**TG 16:0_32:0**

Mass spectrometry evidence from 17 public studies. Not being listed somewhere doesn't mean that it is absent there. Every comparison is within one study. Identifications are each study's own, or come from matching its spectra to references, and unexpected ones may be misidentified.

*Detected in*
blood plasma (Homo sapiens): 4 studies
liver (Mus musculus): 2 studies
blood serum (Bos taurus): 1 study
blood serum (Homo sapiens): 1 study
adipose stem cells (Homo sapiens): 1 study
umbilical cord blood plasma (Homo sapiens): 1 study
MCF-7 cells (Homo sapiens): 1 study
T-47D cells (Homo sapiens): 1 study
feces (Homo sapiens): 1 study
A549 cells (Homo sapiens): 1 study
T3M4 cells (Homo sapiens): 1 study
bone marrow-derived macrophages (Mus musculus): 1 study
liver tumor (Mus musculus): 1 study
blood plasma (Mus musculus): 1 study

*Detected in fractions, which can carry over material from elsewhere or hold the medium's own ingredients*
SH-SY5Y cells, endolysosomes (Homo sapiens): 1 study

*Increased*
long-chain triglyceride ketogenic diet vs control diet, in plasma of mice bearing A375 human melanoma xenografts: 5.7-fold (n=11)
LCT-MCT ketogenic diet vs control diet, in plasma of mice bearing A375 human melanoma xenografts: 5.1-fold (n=10)
long-chain triglyceride ketogenic diet vs control diet, in plasma of mice bearing WM3000 human melanoma xenografts: 9.9-fold (n=12)
LCT-MCT ketogenic diet vs control diet, in plasma of mice bearing WM3000 human melanoma xenografts: 8.1-fold (n=12); this study has 3 more such comparisons
acetylated LDL preload vs untreated, in bone marrow-derived macrophages from male C57BL/6J mice: 13-fold (n=4)
TLR2 ligand (48 h) vs untreated, in bone marrow-derived macrophages from male C57BL/6J mice: 4.2-fold (n=4)
TLR3 ligand (48 h) vs untreated, in bone marrow-derived macrophages from male C57BL/6J mice: 18-fold (n=4)
TLR4 ligand (48 h) vs untreated, in bone marrow-derived macrophages from male C57BL/6J mice: 56-fold (n=4); this study has 5 more such comparisons
TLR2 ligand (24 h) vs untreated, in bone marrow-derived macrophages differentiated in culture from C57BL/6J mice: 2.7-fold (n=4)
TLR4 ligand (24 h) vs untreated, in bone marrow-derived macrophages differentiated in culture from C57BL/6J mice: 1.8-fold (n=4)
TLR7 ligand (24 h) vs untreated, in bone marrow-derived macrophages differentiated in culture from C57BL/6J mice: 3-fold (n=4)
TLR9 ligand (24 h) vs untreated, in bone marrow-derived macrophages differentiated in culture from C57BL/6J mice: 2.9-fold (n=4); this study has 5 more such comparisons
TLR2 ligand (48 h) vs untreated, wild type, in bone marrow-derived macrophages from C57BL/6J mice: 6-fold (n=4)
TLR3 ligand (48 h) vs untreated, wild type, in bone marrow-derived macrophages from C57BL/6J mice: 8.6-fold (n=3)
TLR4 ligand (48 h) vs untreated, wild type, in bone marrow-derived macrophages from C57BL/6J mice: 26-fold (n=4)
TLR2 ligand (48 h) vs untreated, TRIF knockout, in bone marrow-derived macrophages from C57BL/6J mice: 4.9-fold (n=4); this study has 2 more such comparisons
TLR2 ligand (48 h) vs untreated, in bone marrow-derived macrophages from C57BL/6J mice: 5-fold (n=4)
TLR3 ligand (48 h) vs untreated, in bone marrow-derived macrophages from C57BL/6J mice: 17-fold (n=4)
TLR4 ligand (48 h) vs untreated, in bone marrow-derived macrophages from C57BL/6J mice: 32-fold (n=4)
TLR7 ligand (48 h) vs untreated, in bone marrow-derived macrophages from C57BL/6J mice: 29-fold (n=4); this study has 2 more such comparisons
interferon-beta vs untreated, in bone marrow-derived macrophages from C57BL/6J mice, wild-type: 3.2-fold (n=4)
TLR3 ligand vs untreated, in bone marrow-derived macrophages from C57BL/6J mice, wild-type: 5.5-fold (n=4)
TLR4 ligand vs untreated, in bone marrow-derived macrophages from C57BL/6J mice, wild-type: 17-fold (n=4)
TLR4 ligand plus interferon-gamma vs untreated, in bone marrow-derived macrophages from C57BL/6J mice, wild-type: 20-fold (n=4); this study has 3 more such comparisons
high fat diet vs control diet, both PBS injected, in liver of adult male C57BL/6N mice: 7-fold (n=4)
giredestrant (2 days) vs DMSO, in human MCF-7 breast cancer cells: 1.7-fold (n=4)
giredestrant (7 days) vs DMSO, in human MCF-7 breast cancer cells: 1.9-fold (n=4)
giredestrant (14 days) vs DMSO, in human MCF-7 breast cancer cells: 1.9-fold (n=4)
giredestrant (1 nM, 7 days) vs DMSO, in human MCF-7 breast cancer cells: 2.3-fold (n=4)
palbociclib (200 nM, 7 days) vs DMSO, in human MCF-7 breast cancer cells: 1.8-fold (n=4)
giredestrant plus palbociclib (7 days) vs DMSO, in human MCF-7 breast cancer cells: 3.4-fold (n=4)

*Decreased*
doxycycline vs no doxycycline, luciferase construct, in human A549 lung cancer cells with doxycycline-inducible NRF2 shRNA and rescue construct: 1.8-fold (n=4)